lsm-7 Sm domain-containing protein in Caenorhabditis elegans [Q23543]

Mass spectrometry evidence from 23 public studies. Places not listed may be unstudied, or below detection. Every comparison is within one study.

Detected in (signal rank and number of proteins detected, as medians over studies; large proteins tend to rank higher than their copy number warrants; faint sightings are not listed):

- whole body  #990 of 4900 (6 studies, 490 to 2100)
- embryo  #670 of 1900 (1 study)
- whole organism  #1300 of 4000 (6 studies, 380 to 2300)
- young adult  #1500 of 4900 (3 studies, 440 to 2100)
- whole animal  #1600 of 4700 (4 studies, 860 to 2400)
- adult worm  #1100 of 1900 (1 study)
- dauer larva  #1600 of 3100 (1 study)
- gonad  #1400 of 2500 (1 study)
- larva  #1700 of 3300 (1 study)

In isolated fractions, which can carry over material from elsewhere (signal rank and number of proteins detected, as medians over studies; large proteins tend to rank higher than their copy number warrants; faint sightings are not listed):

- whole-animal lysate, soluble fraction  #830 of 4000 (1 study)

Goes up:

- adult day 10 vs adult day 1, in single whole adult Caenorhabditis elegans worms: 1.8-fold (n=10)
- adult day 5 vs adult day 1, in single whole adult Caenorhabditis elegans worms: 1.6-fold (n=11)
- added Sip1 vs no added chaperone, in soluble fraction of lysate from non-synchronized hsp-17 deletion Caenorhabditis elegans heated at 37 °C: 1.7-fold (n=4)
- day 5 vs day 1 of adulthood, wild type, in whole adult C. elegans worms: 2.5-fold (n=4)
- day 15 vs day 1 of adulthood, wild type, in whole adult C. elegans worms: 1.8-fold (n=4)

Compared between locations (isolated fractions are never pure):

- gonad vs intestine, single-worm tissue, in Caenorhabditis elegans: 3.6-fold higher (n=6)
- gonad vs intestine, tissue pooled from five worms, in Caenorhabditis elegans: 2.4-fold higher (n=4)
- gonad vs intestine, in Caenorhabditis elegans: 3.3-fold higher (n=3)